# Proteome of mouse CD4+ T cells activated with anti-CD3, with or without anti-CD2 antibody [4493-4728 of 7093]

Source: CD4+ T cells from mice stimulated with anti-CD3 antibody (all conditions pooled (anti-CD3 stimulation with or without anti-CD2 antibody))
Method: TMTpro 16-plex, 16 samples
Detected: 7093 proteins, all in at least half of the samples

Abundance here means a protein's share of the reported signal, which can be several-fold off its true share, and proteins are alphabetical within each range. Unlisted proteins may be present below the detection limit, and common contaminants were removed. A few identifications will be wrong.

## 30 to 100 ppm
{"Gene name": "Abhd10", "Protein name": "Palmitoyl-protein thioesterase ABHD10, mitochondrial"}
{"Gene name": "Abracl", "Protein name": "Costars family protein ABRACL"}
{"Gene name": "Akap10", "Protein name": "A-kinase anchor protein 10, mitochondrial"}
{"Gene name": "Arhgap31", "Protein name": "Rho GTPase-activating protein 31"}
{"Gene name": "Arl6ip4", "Protein name": "ADP-ribosylation factor-like protein 6-interacting protein 4"}
{"Gene name": "Atf7", "Protein name": "Cyclic AMP-dependent transcription factor ATF-7"}
{"Gene name": "Bag4", "Protein name": "BAG family molecular chaperone regulator 4"}
{"Gene name": "Braf", "Protein name": "Serine/threonine-protein kinase B-raf"}
{"Gene name": "Calcoco1", "Protein name": "Calcium-binding and coiled-coil domain-containing protein 1"}
{"Gene name": "Ccnb1", "Protein name": "G2/mitotic-specific cyclin-B1"}
{"Gene name": "Cdyl2", "Protein name": "Chromodomain Y-like protein 2"}
{"Gene name": "Cgas", "Protein name": "Cyclic GMP-AMP synthase"}
{"Gene name": "Coil", "Protein name": "Coilin"}
{"Gene name": "Commd9", "Protein name": "COMM domain-containing protein 9"}
{"Gene name": "Coq6", "Protein name": "Ubiquinone biosynthesis monooxygenase COQ6, mitochondrial"}
{"Gene name": "Cox17", "Protein name": "Cytochrome c oxidase copper chaperone"}
{"Gene name": "Crtc1", "Protein name": "CREB-regulated transcription coactivator 1"}
{"Gene name": "Ddrgk1", "Protein name": "DDRGK domain-containing protein 1"}
{"Gene name": "Degs1", "Protein name": "Sphingolipid delta(4)-desaturase DES1"}
{"Gene name": "Dhx35", "Protein name": "Probable ATP-dependent RNA helicase DHX35"}
{"Gene name": "Dnaaf5", "Protein name": "Dynein axonemal assembly factor 5"}
{"Gene name": "Dnajb4", "Protein name": "DnaJ homolog subfamily B member 4"}
{"Gene name": "Dtd2", "Protein name": "D-aminoacyl-tRNA deacylase 2"}
{"Gene name": "Ears2", "Protein name": "Nondiscriminating glutamyl-tRNA synthetase EARS2, mitochondrial"}
{"Gene name": "Eef1akmt1", "Protein name": "EEF1A lysine methyltransferase 1"}
{"Gene name": "Egln1", "Protein name": "Egl nine homolog 1"}
{"Gene name": "Ess2", "Protein name": "Splicing factor ESS-2 homolog"}
{"Gene name": "Fam118b", "Protein name": "Protein FAM118B"}
{"Gene name": "Fam20b", "Protein name": "Glycosaminoglycan xylosylkinase"}
{"Gene name": "Fndc3a", "Protein name": "Fibronectin type-III domain-containing protein 3A"}
{"Gene name": "Gba1", "Protein name": "Lysosomal acid glucosylceramidase"}
{"Gene name": "Gcat", "Protein name": "2-amino-3-ketobutyrate coenzyme A ligase, mitochondrial"}
{"Gene name": "Ggact", "Protein name": "Gamma-glutamylaminecyclotransferase"}
{"Gene name": "Gpaa1", "Protein name": "GPI-anchor transamidase component GPAA1"}
{"Gene name": "Gpn1", "Protein name": "GPN-loop GTPase 1"}
{"Gene name": "Heca", "Protein name": "Hdc homolog, cell cycle regulator"}
{"Gene name": "Il2ra", "Protein name": "Interleukin-2 receptor subunit alpha"}
{"Gene name": "Itga2", "Protein name": "Integrin alpha-2"}
{"Gene name": "Jarid2", "Protein name": "Protein Jumonji"}
{"Gene name": "Jchain", "Protein name": "Immunoglobulin J chain"}
{"Gene name": "Khnyn", "Protein name": "Protein KHNYN"}
{"Gene name": "Klc2", "Protein name": "Kinesin light chain 2"}
{"Gene name": "Kynu", "Protein name": "Kynureninase"}
{"Gene name": "Lage3", "Protein name": "EKC/KEOPS complex subunit Lage3"}
{"Gene name": "Lias", "Protein name": "Lipoyl synthase, mitochondrial"}
{"Gene name": "Lxn", "Protein name": "Latexin"}
{"Gene name": "Mapk9", "Protein name": "Mitogen-activated protein kinase 9"}
{"Gene name": "Mau2", "Protein name": "MAU2 chromatid cohesion factor homolog"}
{"Gene name": "Mbtd1", "Protein name": "MBT domain-containing protein 1"}
{"Gene name": "Med20", "Protein name": "Mediator of RNA polymerase II transcription subunit 20"}
{"Gene name": "Med25", "Protein name": "Mediator of RNA polymerase II transcription subunit 25"}
{"Gene name": "Mettl17", "Protein name": "Ribosome assembly protein METTL17, mitochondrial"}
{"Gene name": "Mrpl50", "Protein name": "Large ribosomal subunit protein mL50"}
{"Gene name": "Mrps12", "Protein name": "Small ribosomal subunit protein uS12m"}
{"Gene name": "Mrps24", "Protein name": "Small ribosomal subunit protein uS3m"}
{"Gene name": "Nadk", "Protein name": "NAD kinase"}
{"Gene name": "Noa1", "Protein name": "Nitric oxide-associated protein 1"}
{"Gene name": "Nuf2", "Protein name": "Kinetochore protein Nuf2"}
{"Gene name": "Pdcd2", "Protein name": "Programmed cell death protein 2"}
{"Gene name": "Pibf1", "Protein name": "Progesterone immunomodulatory binding factor 1"}
{"Gene name": "Pkp1", "Protein name": "Plakophilin-1"}
{"Gene name": "Q9CRC3", "Protein name": "UPF0235 protein C15orf40 homolog"}
{"Gene name": "Qrsl1", "Protein name": "Glutamyl-tRNA(Gln) amidotransferase subunit A, mitochondrial"}
{"Gene name": "Rabl3", "Protein name": "Rab-like protein 3"}
{"Gene name": "Rad18", "Protein name": "E3 ubiquitin-protein ligase RAD18"}
{"Gene name": "Ramac", "Protein name": "RNA guanine-N7 methyltransferase activating subunit"}
{"Gene name": "Rap2c/Rap2a", "Protein name": "Ras-related protein Rap-2c"}
{"Gene name": "Rnf25", "Protein name": "E3 ubiquitin-protein ligase RNF25"}
{"Gene name": "Rpp40", "Protein name": "Ribonuclease P protein subunit p40"}
{"Gene name": "Rps29", "Protein name": "Small ribosomal subunit protein uS14"}
{"Gene name": "Runx3", "Protein name": "Runt-related transcription factor 3"}
{"Gene name": "Rusf1", "Protein name": "RUS family member 1"}
{"Gene name": "Shq1", "Protein name": "Protein SHQ1 homolog"}
{"Gene name": "Sit1", "Protein name": "Signaling threshold-regulating transmembrane adapter 1"}
{"Gene name": "Sla", "Protein name": "Src-like-adapter"}
{"Gene name": "Slfn9", "Protein name": "Schlafen family member 9"}
{"Gene name": "Slpi", "Protein name": "Antileukoproteinase"}
{"Gene name": "Soat1", "Protein name": "Sterol O-acyltransferase 1"}
{"Gene name": "Stard7", "Protein name": "StAR-related lipid transfer protein 7, mitochondrial"}
{"Gene name": "Sumf2", "Protein name": "Inactive C-alpha-formylglycine-generating enzyme 2"}
{"Gene name": "Taf5l", "Protein name": "TAF5-like RNA polymerase II p300/CBP-associated factor-associated factor 65 kDa subunit 5L"}
{"Gene name": "Tefm", "Protein name": "Transcription elongation factor, mitochondrial"}
{"Gene name": "Trpv2", "Protein name": "Transient receptor potential cation channel subfamily V member 2"}
{"Gene name": "Tspan13", "Protein name": "Tetraspanin-13"}
{"Gene name": "Ubap1", "Protein name": "Ubiquitin-associated protein 1"}
{"Gene name": "Ube2g2", "Protein name": "Ubiquitin-conjugating enzyme E2 G2"}
{"Gene name": "Uqcrh", "Protein name": "Cytochrome b-c1 complex subunit 6, mitochondrial"}
{"Gene name": "Usp28", "Protein name": "Ubiquitin carboxyl-terminal hydrolase 28"}
{"Gene name": "Wdr45", "Protein name": "WD repeat domain phosphoinositide-interacting protein 4"}
{"Gene name": "Wwp2", "Protein name": "NEDD4-like E3 ubiquitin-protein ligase WWP2"}
{"Gene name": "Xiap", "Protein name": "E3 ubiquitin-protein ligase XIAP"}
{"Gene name": "Zcchc7", "Protein name": "Zinc finger CCHC domain-containing protein 7"}
{"Gene name": "Zfc3h1", "Protein name": "Zinc finger, C3H1-type containing"}
{"Gene name": "Zfp91", "Protein name": "E3 ubiquitin-protein ligase ZFP91"}
{"Gene name": "Znf431", "Protein name": "Zinc finger protein 431"}
{"Gene name": "Znf652", "Protein name": "Zinc finger protein 652"}

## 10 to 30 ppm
{"Gene": "Aar2", "Protein name": "Protein AAR2 homolog"}
{"Gene": "Abcg3", "Protein name": "ATP-binding cassette sub-family G member 3"}
{"Gene": "Actbl2", "Protein name": "Beta-actin-like protein 2"}
{"Gene": "Aida", "Protein name": "Axin interactor, dorsalization-associated protein"}
{"Gene": "Alox5ap", "Protein name": "Arachidonate 5-lipoxygenase-activating protein"}
{"Gene": "Anks1a", "Protein name": "Ankyrin repeat and SAM domain-containing protein 1A"}
{"Gene": "Armc6", "Protein name": "Armadillo repeat-containing protein 6"}
{"Gene": "Arrdc1", "Protein name": "Arrestin domain-containing protein 1"}
{"Gene": "Ascc1", "Protein name": "Activating signal cointegrator 1 complex subunit 1"}
{"Gene": "Atp6v0a2", "Protein name": "V-type proton ATPase 116 kDa subunit a 2"}
{"Gene": "B4galt1", "Protein name": "Beta-1,4-galactosyltransferase 1"}
{"Gene": "Bag2", "Protein name": "BAG family molecular chaperone regulator 2"}
{"Gene": "Brcc3", "Protein name": "Lys-63-specific deubiquitinase BRCC36"}
{"Gene": "Brd3", "Protein name": "Bromodomain-containing protein 3"}
{"Gene": "Brms1l", "Protein name": "Breast cancer metastasis-suppressor 1-like protein"}
{"Gene": "Casp8ap2", "Protein name": "CASP8-associated protein 2"}
{"Gene": "Ccdc174", "Protein name": "Coiled-coil domain-containing protein 174"}
{"Gene": "Cdca2", "Protein name": "Cell division cycle-associated protein 2"}
{"Gene": "Cep85", "Protein name": "Centrosomal protein of 85 kDa"}
{"Gene": "Ces2g", "Protein name": "Carboxylic ester hydrolase"}
{"Gene": "Chtf18", "Protein name": "Chromosome transmission fidelity protein 18 homolog"}
{"Gene": "Clip2", "Protein name": "CAP-Gly domain-containing linker protein 2"}
{"Gene": "Clk1", "Protein name": "Dual specificity protein kinase CLK1"}
{"Gene": "Clspn", "Protein name": "Claspin"}
{"Gene": "Cltb", "Protein name": "Clathrin light chain B"}
{"Gene": "Cnot4", "Protein name": "CCR4-NOT transcription complex subunit 4"}
{"Gene": "Cnot7", "Protein name": "CCR4-NOT transcription complex subunit 7"}
{"Gene": "Cript", "Protein name": "Cysteine-rich PDZ-binding protein"}
{"Gene": "Crlf2", "Protein name": "Cytokine receptor-like factor 2"}
{"Gene": "Dad1", "Protein name": "Dolichyl-diphosphooligosaccharide--protein glycosyltransferase subunit DAD1"}
{"Gene": "Dctn6", "Protein name": "Dynactin subunit 6"}
{"Gene": "Ddx49", "Protein name": "Probable ATP-dependent RNA helicase DDX49"}
{"Gene": "Dmac1", "Protein name": "Distal membrane-arm assembly complex protein 1"}
{"Gene": "Dnajb12", "Protein name": "DnaJ homolog subfamily B member 12"}
{"Gene": "Dok1", "Protein name": "Docking protein 1"}
{"Gene": "Ece1", "Protein name": "Endothelin-converting enzyme 1"}
{"Gene": "Edem3", "Protein name": "ER degradation-enhancing alpha-mannosidase-like protein 3"}
{"Gene": "Ehhadh", "Protein name": "Peroxisomal bifunctional enzyme"}
{"Gene": "Ehmt2", "Protein name": "Histone-lysine N-methyltransferase EHMT2"}
{"Gene": "Elf4", "Protein name": "ETS-related transcription factor Elf-4"}
{"Gene": "Elovl5", "Protein name": "Very long chain fatty acid elongase 5"}
{"Gene": "Emc10", "Protein name": "ER membrane protein complex subunit 10"}
{"Gene": "Enpp4", "Protein name": "Bis(5'-adenosyl)-triphosphatase enpp4"}
{"Gene": "Eny2", "Protein name": "Transcription and mRNA export factor ENY2"}
{"Gene": "Esco1", "Protein name": "N-acetyltransferase ESCO1"}
{"Gene": "Fgd2", "Protein name": "FYVE, RhoGEF and PH domain-containing protein 2"}
{"Gene": "Fyco1", "Protein name": "FYVE and coiled-coil domain-containing protein 1"}
{"Gene": "Gba2", "Protein name": "Non-lysosomal glucosylceramidase"}
{"Gene": "Glmp", "Protein name": "Glycosylated lysosomal membrane protein"}
{"Gene": "Golm1", "Protein name": "Golgi membrane protein 1"}
{"Gene": "Gopc", "Protein name": "Golgi-associated PDZ and coiled-coil motif-containing protein"}
{"Gene": "Gpr183", "Protein name": "G-protein coupled receptor 183"}
{"Gene": "Hgsnat", "Protein name": "Heparan-alpha-glucosaminide N-acetyltransferase"}
{"Gene": "Hivep2", "Protein name": "Transcription factor HIVEP2"}
{"Gene": "Hsd17b7", "Protein name": "3-keto-steroid reductase/17-beta-hydroxysteroid dehydrogenase 7"}
{"Gene": "Itgam", "Protein name": "Integrin alpha-M"}
{"Gene": "Kpna3", "Protein name": "Importin subunit alpha-4"}
{"Gene": "Limk2", "Protein name": "LIM domain kinase 2"}
{"Gene": "Mapkapk5", "Protein name": "MAP kinase-activated protein kinase 5"}
{"Gene": "Med30", "Protein name": "Mediator of RNA polymerase II transcription subunit 30"}
{"Gene": "Mettl15", "Protein name": "12S rRNA N(4)-cytidine methyltransferase METTL15"}
{"Gene": "Mfn1", "Protein name": "Mitofusin-1"}
{"Gene": "Mink1", "Protein name": "Misshapen-like kinase 1"}
{"Gene": "Mrgbp", "Protein name": "MRG/MORF4L-binding protein"}
{"Gene": "Mrpl20", "Protein name": "Large ribosomal subunit protein bL20m"}
{"Gene": "Mrpl23", "Protein name": "Large ribosomal subunit protein uL23m"}
{"Gene": "Mrps17", "Protein name": "Small ribosomal subunit protein uS17m"}
{"Gene": "Ms4a4b", "Protein name": "Chandra protein"}
{"Gene": "Mvb12a", "Protein name": "Multivesicular body subunit 12A"}
{"Gene": "N4bp2l2", "Protein name": "NEDD4-binding protein 2-like 2"}
{"Gene": "Naa12", "Protein name": "N-terminal amino-acid N(alpha)-acetyltransferase NatA"}
{"Gene": "Nabp1", "Protein name": "SOSS complex subunit B2"}
{"Gene": "Nfya", "Protein name": "Nuclear transcription factor Y subunit alpha"}
{"Gene": "Nlrx1", "Protein name": "NLR family member X1"}
{"Gene": "Notch1", "Protein name": "Neurogenic locus notch homolog protein 1"}
{"Gene": "Ntmt1", "Protein name": "N-terminal Xaa-Pro-Lys N-methyltransferase 1"}
{"Gene": "Orc5", "Protein name": "Origin recognition complex subunit 5"}
{"Gene": "Osbpl7", "Protein name": "Oxysterol-binding protein"}
{"Gene": "Otud6b", "Protein name": "Deubiquitinase OTUD6B"}
{"Gene": "Pbk", "Protein name": "Lymphokine-activated killer T-cell-originated protein kinase"}
{"Gene": "Pced1b", "Protein name": "PC-esterase domain-containing protein 1B"}
{"Gene": "Pex11b", "Protein name": "Peroxisomal membrane protein 11B"}
{"Gene": "Pgm2l1", "Protein name": "Glucose 1,6-bisphosphate synthase"}
{"Gene": "Plekhf2", "Protein name": "Pleckstrin homology domain-containing family F member 2"}
{"Gene": "Pms1", "Protein name": "PMS1 homolog 1, mismatch repair system component"}
{"Gene": "Pop4", "Protein name": "Ribonuclease P protein subunit p29"}
{"Gene": "Ppfia1", "Protein name": "Ppfia1 protein"}
{"Gene": "Pstpip2", "Protein name": "Proline-serine-threonine phosphatase-interacting protein 2"}
{"Gene": "Pus3", "Protein name": "tRNA pseudouridine(38/39) synthase"}
{"Gene": "Rabac1", "Protein name": "Prenylated Rab acceptor protein 1"}
{"Gene": "Ralbp1", "Protein name": "RalA-binding protein 1"}
{"Gene": "Recql5", "Protein name": "ATP-dependent DNA helicase Q5"}
{"Gene": "Reep4", "Protein name": "Receptor expression-enhancing protein 4"}
{"Gene": "Resf1", "Protein name": "Retroelement silencing factor 1"}
{"Gene": "Rhot1", "Protein name": "Mitochondrial Rho GTPase 1"}
{"Gene": "Ripk2", "Protein name": "Receptor-interacting serine/threonine-protein kinase 2"}
{"Gene": "Rprd1a", "Protein name": "Regulation of nuclear pre-mRNA domain-containing protein 1A"}
{"Gene": "Rptor", "Protein name": "Regulatory-associated protein of mTOR"}
{"Gene": "Rwdd1", "Protein name": "RWD domain-containing protein 1"}
{"Gene": "Samd1", "Protein name": "Sterile alpha motif domain-containing protein 1"}
{"Gene": "Scamp2", "Protein name": "Secretory carrier-associated membrane protein 2"}
{"Gene": "Sdf4", "Protein name": "45 kDa calcium-binding protein"}
{"Gene": "Serpina3f/Serpina3g", "Protein name": "Serine protease inhibitor A3F"}
{"Gene": "Sike1", "Protein name": "Suppressor of IKBKE 1"}
{"Gene": "Sil1", "Protein name": "Nucleotide exchange factor SIL1"}
{"Gene": "Slbp", "Protein name": "Histone RNA hairpin-binding protein"}
{"Gene": "Slc25a15", "Protein name": "Mitochondrial ornithine transporter 1"}
{"Gene": "Slc25a19", "Protein name": "Mitochondrial thiamine pyrophosphate carrier"}
{"Gene": "Slc33a1", "Protein name": "Acetyl-coenzyme A transporter 1"}
{"Gene": "Smg8", "Protein name": "Nonsense-mediated mRNA decay factor SMG8"}
{"Gene": "Snrnp48", "Protein name": "U11/U12 small nuclear ribonucleoprotein 48 kDa protein"}
{"Gene": "Snx30", "Protein name": "Sorting nexin-30"}
{"Gene": "Sord", "Protein name": "Sorbitol dehydrogenase"}
{"Gene": "Spice1", "Protein name": "Spindle and centriole-associated protein 1"}
{"Gene": "Stam", "Protein name": "Signal transducing adapter molecule 1"}
{"Gene": "Stx18", "Protein name": "Syntaxin-18"}
{"Gene": "Supt3", "Protein name": "SPT3, SAGA and STAGA complex component"}
{"Gene": "Svbp", "Protein name": "Small vasohibin-binding protein"}
{"Gene": "Tank", "Protein name": "TRAF family member-associated NF-kappa-B activator"}
{"Gene": "Tasor2", "Protein name": "Protein TASOR 2"}
{"Gene": "Tbc1d31", "Protein name": "TBC1 domain family member 31"}
{"Gene": "Tbc1d8b", "Protein name": "TBC1 domain family member 8B"}
{"Gene": "Tceanc2", "Protein name": "Transcription elongation factor A N-terminal and central domain-containing protein 2"}
{"Gene": "Tcf20", "Protein name": "Transcription factor 20"}
{"Gene": "Tcf3", "Protein name": "Transcription factor E2-alpha"}
{"Gene": "Tdrp", "Protein name": "Testis development-related protein"}
{"Gene": "Tex264", "Protein name": "Testis-expressed protein 264 homolog"}
{"Gene": "Tfeb", "Protein name": "Transcription factor EB"}
{"Gene": "Tgfbr2", "Protein name": "TGF-beta receptor type-2"}
{"Gene": "Tm9sf1", "Protein name": "Transmembrane 9 superfamily member 1"}
{"Gene": "Tmem230", "Protein name": "Transmembrane protein 230"}
{"Gene": "Tpmt", "Protein name": "Thiopurine S-methyltransferase"}
{"Gene": "Trac", "Protein name": "T-cell receptor alpha chain constant"}
{"Gene": "Ubr3", "Protein name": "E3 ubiquitin-protein ligase UBR3"}
{"Gene": "Ufm1", "Protein name": "Ubiquitin-fold modifier 1"}
{"Gene": "Ufsp2", "Protein name": "Ufm1-specific protease 2"}
{"Gene": "Unk", "Protein name": "RING finger protein unkempt homolog"}
{"Gene": "Use1", "Protein name": "Vesicle transport protein USE1"}
{"Gene": "Zbtb11", "Protein name": "Zinc finger and BTB domain-containing protein 11"}
{"Gene": "Znf593", "Protein name": "Zinc finger protein 593"}